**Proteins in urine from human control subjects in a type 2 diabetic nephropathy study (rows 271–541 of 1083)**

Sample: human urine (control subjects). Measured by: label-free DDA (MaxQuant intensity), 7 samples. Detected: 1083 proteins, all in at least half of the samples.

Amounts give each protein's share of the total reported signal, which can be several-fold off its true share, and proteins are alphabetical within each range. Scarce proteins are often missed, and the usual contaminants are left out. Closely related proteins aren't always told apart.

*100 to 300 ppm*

| gene name | description |
| --- | --- |
| ACP3 | Prostatic acid phosphatase |
| AGA | N(4)-(beta-N-acetylglucosaminyl)-L-asparaginase |
| AMY1A | Alpha-amylase 1 |
| ANTXR1 | Anthrax toxin receptor 1 |
| APOA1 | Apolipoprotein A-I |
| APOE | Apolipoprotein E |
| APOF | Apolipoprotein F |
| ASGR2 | Asialoglycoprotein receptor 2 |
| BASP1 | Brain acid soluble protein 1 |
| BCAM | Basal cell adhesion molecule |
| BMPR2 | Bone morphogenetic protein receptor type-2 |
| BSG | Basigin |
| C6 | Complement component C6 |
| CALB1 | Calbindin |
| CCN2 | CCN family member 2 |
| CD300E | CMRF35-like molecule 2 |
| CD58 | Lymphocyte function-associated antigen 3 |
| CD9 | CD9 antigen |
| CFB | Complement factor B |
| CFHR1 | Complement factor H-related protein 1 |
| CHGB | Secretogranin-1 |
| CLEC14A | C-type lectin domain family 14 member A |
| CLSTN1 | Calsyntenin-1 |
| COCH | Cochlin |
| COL14A1 | Collagen alpha-1(XIV) chain |
| COL28A1 | Collagen alpha-1(XXVIII) chain |
| CP | Ceruloplasmin |
| CPE | Carboxypeptidase E |
| CPN2 | Carboxypeptidase N subunit 2 |
| CSTB | Cystatin-B |
| CTSA | Lysosomal protective protein |
| CTSH | Pro-cathepsin H |
| CTTN | Src substrate cortactin |
| CUTA | Protein CutA |
| CXCL16 | C-X-C motif chemokine 16 |
| DAG1 | Dystroglycan 1 |
| DCHS1 | Protocadherin-16 |
| DPP4 | Dipeptidyl peptidase 4 |
| EIF6 | Eukaryotic translation initiation factor 6 |
| F11R | Junctional adhesion molecule A |
| F5 | Coagulation factor V |
| FABP1/PRDM10 | Fatty acid-binding protein, liver |
| FABP3 | Fatty acid-binding protein, heart |
| FAM174A | Membrane protein FAM174A |
| FBLN5 | Fibulin-5 |
| FGFR1 | Fibroblast growth factor receptor 1 |
| FLNB | Filamin-B |
| FOLR1 | Folate receptor alpha |
| FTL | Ferritin light chain |
| GINM1 | Glycoprotein integral membrane protein 1 |
| GLB1 | Beta-galactosidase |
| GNS | N-acetylglucosamine-6-sulfatase |
| GPRC5B | G-protein coupled receptor family C group 5 member B |
| HBB | Hemoglobin subunit beta |
| IFI30 | Gamma-interferon-inducible lysosomal thiol reductase |
| IGKV1-39 | Immunoglobulin kappa variable 1-39 |
| IGLV1-47 | Immunoglobulin lambda variable 1-47 |
| IGLV8-61 | Immunoglobulin lambda variable 8-61 |
| ITGB1 | Integrin beta-1 |
| JAM3 | Junctional adhesion molecule C |
| LDHB | L-lactate dehydrogenase B chain |
| LEAP2 | Liver-expressed antimicrobial peptide 2 |
| LRG1 | Leucine-rich alpha-2-glycoprotein |
| LRP1 | Prolow-density lipoprotein receptor-related protein 1 |
| LUM | Lumican |
| LY6H | Lymphocyte antigen 6H |
| LYNX1 | Ly-6/neurotoxin-like protein 1 |
| LYPD3 | Ly6/PLAUR domain-containing protein 3 |
| MSLN | Mesothelin |
| NAGLU | Alpha-N-acetylglucosaminidase |
| NCAN | Neurocan core protein |
| NHLRC3 | NHL repeat-containing protein 3 |
| NUCB1 | Nucleobindin-1 |
| PATJ | InaD-like protein |
| PCDHGC3 | Protocadherin gamma-C3 |
| PCOLCE | Procollagen C-endopeptidase enhancer 1 |
| PDCD1LG2 | Programmed cell death 1 ligand 2 |
| PDGFB | Platelet-derived growth factor subunit B |
| PDZK1/PDZK1P1 | Na(+)/H(+) exchange regulatory cofactor NHE-RF3 |
| PECAM1 | Platelet endothelial cell adhesion molecule |
| PLBD2 | Putative phospholipase B-like 2 |
| PLXDC2 | Plexin domain-containing protein 2 |
| PRCP | Lysosomal Pro-X carboxypeptidase |
| PROZ | Vitamin K-dependent protein Z |
| PTMA | Prothymosin alpha |
| RETN | Resistin |
| S100A11 | Protein S100-A11 |
| S100A6 | Protein S100-A6 |
| SDCBP | Syntenin-1 |
| SERPINF2 | Alpha-2-antiplasmin |
| SGSH | N-sulphoglucosamine sulphohydrolase |
| SIAE | Sialate O-acetylesterase |
| SUSD2 | Sushi domain-containing protein 2 |
| TGFBR2 | TGF-beta receptor type-2 |
| THBS1 | Thrombospondin-1 |
| THY1 | Thy-1 membrane glycoprotein |
| TMSB4X | Thymosin beta-4 |
| VSIG4 | V-set and immunoglobulin domain-containing protein 4 |

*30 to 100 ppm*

| symbol | description |
| --- | --- |
| ABI3BP | Target of Nesh-SH3 |
| ACP2 | Lysosomal acid phosphatase |
| ADAMTSL4 | ADAMTS-like protein 4 |
| ADGRF5 | Adhesion G protein-coupled receptor F5 |
| ADGRG1 | Adhesion G-protein coupled receptor G1 |
| ADIPOQ | Adiponectin |
| AGT | Angiotensinogen |
| ALDOB | Fructose-bisphosphate aldolase B |
| ANGPTL2 | Angiopoietin-related protein 2 |
| ANXA1 | Annexin A1 |
| ANXA5 | Annexin A5 |
| APLP2 | Amyloid beta precursor like protein 2 |
| APOA2 | Apolipoprotein A-II |
| APOM | Apolipoprotein M |
| ATP6AP1 | V-type proton ATPase subunit S1 |
| BAMBI | BMP and activin membrane-bound inhibitor homolog |
| BGN | Biglycan |
| C1S | Complement C1s subcomponent |
| C4B | Complement C4-B |
| CADM2 | Cell adhesion molecule 2 |
| CALCA | Calcitonin |
| CAMP | Cathelicidin antimicrobial peptide |
| CCN5 | CCN family member 5 |
| CD200 | OX-2 membrane glycoprotein |
| CD209 | CD209 antigen |
| CD33 | Myeloid cell surface antigen CD33 |
| CD46 | Membrane cofactor protein |
| CD5L | CD5 antigen-like |
| CD74 | HLA class II histocompatibility antigen gamma chain |
| CD83 | CD83 antigen |
| CDH17 | Cadherin-17 |
| CDH19 | Cadherin-19 |
| CDHR5 | Cadherin-related family member 5 |
| CEACAM1 | Cell adhesion molecule CEACAM1 |
| CEACAM6 | Cell adhesion molecule CEACAM6 |
| CEL | Bile salt-activated lipase |
| CFH | Complement factor H |
| CFI | Complement factor I |
| CHL1 | Neural cell adhesion molecule L1-like protein |
| CHMP5 | Charged multivesicular body protein 5 |
| CHODL | Chondrolectin |
| CILP | Cartilage intermediate layer protein 1 |
| CLEC5A | C-type lectin domain family 5 member A |
| CLEC7A | C-type lectin domain family 7 member A |
| CLMP | CXADR-like membrane protein |
| CNDP1 | Beta-Ala-His dipeptidase |
| COL1A1 | Collagen alpha-1(I) chain |
| COL5A3 | Collagen alpha-3(V) chain |
| CREG1 | Protein CREG1 |
| CSPG4 | Chondroitin sulfate proteoglycan 4 |
| CTSL | Procathepsin L |
| CTSZ | Cathepsin Z |
| DEFB1 | Beta-defensin 1 |
| DKK3 | Dickkopf-related protein 3 |
| DNER | Delta and Notch-like epidermal growth factor-related receptor |
| DPP7 | Dipeptidyl peptidase 2 |
| DSG2 | Desmoglein-2 |
| EDNRB | Endothelin receptor type B |
| EFCAB14 | EF-hand calcium-binding domain-containing protein 14 |
| EFNA1 | Ephrin-A1 |
| EMCN | Endomucin |
| ENG | Endoglin |
| ENPEP | Glutamyl aminopeptidase |
| EPHA4 | Ephrin type-A receptor 4 |
| EPHA7 | Ephrin type-A receptor 7 |
| EPHB2 | Ephrin type-B receptor 2 |
| FBLN7 | Fibulin-7 |
| FBP1 | Fructose-1,6-bisphosphatase 1 |
| FGB | Fibrinogen beta chain |
| FGFR2 | Fibroblast growth factor receptor 2 |
| FGG | Fibrinogen gamma chain |
| FSHB | Follitropin subunit beta |
| FSTL1 | Follistatin-related protein 1 |
| FTH1 | Ferritin heavy chain |
| GAPDH | Glyceraldehyde-3-phosphate dehydrogenase |
| GAS1 | Growth arrest-specific protein 1 |
| GGT1/GGT3P/GGT2P | Glutathione hydrolase 1 proenzyme |
| GLRX | Glutaredoxin-1 |
| GP2 | Pancreatic secretory granule membrane major glycoprotein GP2 |
| GPR180 | Integral membrane protein GPR180 |
| GRN | Progranulin |
| HBA1 | Hemoglobin subunit alpha |
| HGFAC | Hepatocyte growth factor activator serine protease |
| HRG | Histidine-rich glycoprotein |
| HSPA5 | Endoplasmic reticulum chaperone BiP |
| HSPA8 | Heat shock cognate 71 kDa protein |
| HYOU1 | Hypoxia up-regulated protein 1 |
| ICAM1 | Intercellular adhesion molecule 1 |
| IGFALS | Insulin-like growth factor-binding protein complex acid labile subunit |
| IGFBP2 | Insulin-like growth factor-binding protein 2 |
| IGFBP3 | Insulin-like growth factor-binding protein 3 |
| IGHV3-53 | Immunoglobulin heavy variable 3-53 |
| IGKV1D-12 | Immunoglobulin kappa variable 1D-12 |
| IGKV1D-33 | Immunoglobulin kappa variable 1D-33 |
| IGKV3-15 | Immunoglobulin kappa variable 3-15 |
| IGLV3-19 | Immunoglobulin lambda variable 3-19 |
| IGLV7-43 | Immunoglobulin lambda variable 7-43 |
| IL10RB | Interleukin-10 receptor subunit beta |
| IL4R | Interleukin-4 receptor subunit alpha |
| ISLR | Immunoglobulin superfamily containing leucine-rich repeat protein |
| IST1 | IST1 homolog |
| ITFG1 | T-cell immunomodulatory protein |
| ITIH1 | Inter-alpha-trypsin inhibitor heavy chain H1 |
| ITIH2 | Inter-alpha-trypsin inhibitor heavy chain H2 |
| IVL | Involucrin |
| KCT2 | Keratinocyte-associated transmembrane protein 2 |
| LAIR2 | Leukocyte-associated immunoglobulin-like receptor 2 |
| LAMA4 | Laminin subunit alpha-4 |
| LAMB1 | Laminin subunit beta-1 |
| LCAT | Phosphatidylcholine-sterol acyltransferase |
| LSAMP | Limbic system-associated membrane protein |
| LTBP1 | Latent-transforming growth factor beta-binding protein 1 |
| LTF | Lactotransferrin |
| LYZ | Lysozyme C |
| MAN2B2 | Epididymis-specific alpha-mannosidase |
| MARCKS | Myristoylated alanine-rich C-kinase substrate |
| MATN4 | Matrilin-4 |
| MELTF | Melanotransferrin |
| MKI67 | Proliferation marker protein Ki-67 |
| MSN | Moesin |
| MXRA8 | Matrix remodeling-associated protein 8 |
| MYLK | Myosin light chain kinase, smooth muscle |
| MZB1 | Marginal zone B- and B1-cell-specific protein |
| NBL1 | Neuroblastoma suppressor of tumorigenicity 1 |
| NCR3LG1 | Natural cytotoxicity triggering receptor 3 ligand 1 |
| NECTIN1 | Nectin-1 |
| NOTCH3 | Neurogenic locus notch homolog protein 3 |
| NPEPPS | Puromycin-sensitive aminopeptidase |
| PAPPA2 | Pappalysin-2 |
| PCSK1N | ProSAAS |
| PDGFRA | Platelet-derived growth factor receptor alpha |
| PEBP1 | Phosphatidylethanolamine-binding protein 1 |
| PEBP4 | Phosphatidylethanolamine-binding protein 4 |
| PENK | Proenkephalin-A |
| PGLS | 6-phosphogluconolactonase |
| PHPT1 | 14 kDa phosphohistidine phosphatase |
| PLAU | Urokinase-type plasminogen activator |
| PLD3 | 5'-3' exonuclease PLD3 |
| PLXDC1 | Plexin domain-containing protein 1 |
| PRDX2 | Peroxiredoxin-2 |
| PTGFRN | Prostaglandin F2 receptor negative regulator |
| PTPRG | Receptor-type tyrosine-protein phosphatase gamma |
| PTPRN | Receptor-type tyrosine-protein phosphatase-like N |
| PTPRZ1 | Receptor-type tyrosine-protein phosphatase zeta |
| RELT | Tumor necrosis factor receptor superfamily member 19L |
| RIDA | 2-iminobutanoate/2-iminopropanoate deaminase |
| RNF13 | E3 ubiquitin-protein ligase RNF13 |
| RNF149 | E3 ubiquitin-protein ligase RNF149 |
| SCUBE2 | Signal peptide, CUB and EGF-like domain-containing protein 2 |
| SDF4 | 45 kDa calcium-binding protein |
| SELL | L-selectin |
| SERPINA4 | Kallistatin |
| SERPINB1 | Leukocyte elastase inhibitor |
| SERPIND1 | Heparin cofactor 2 |
| SERPINI1 | Neuroserpin |
| SFRP4 | Secreted frizzled-related protein 4 |
| SIRPB2 | Signal-regulatory protein beta-2 |
| SOD1 | Superoxide dismutase [Cu-Zn] |
| SOD3 | Extracellular superoxide dismutase [Cu-Zn] |
| SPINT1 | Kunitz-type protease inhibitor 1 |
| TGFBR1 | TGF-beta receptor type-1 |
| THBD | Thrombomodulin |
| THBS4 | Thrombospondin-4 |
| TIMP2 | Metalloproteinase inhibitor 2 |
| TNFRSF11A | Tumor necrosis factor receptor superfamily member 11A |
| TYRO3 | Tyrosine-protein kinase receptor TYRO3 |
| VCAN | Versican core protein |
| VILL | Villin-like protein |
| VNN1 | Pantetheinase |
| VPS13A | Intermembrane lipid transfer protein VPS13A |
| VSTM2B | V-set and transmembrane domain-containing protein 2B |
| VWF | von Willebrand factor |
| XYLT1 | Xylosyltransferase 1 |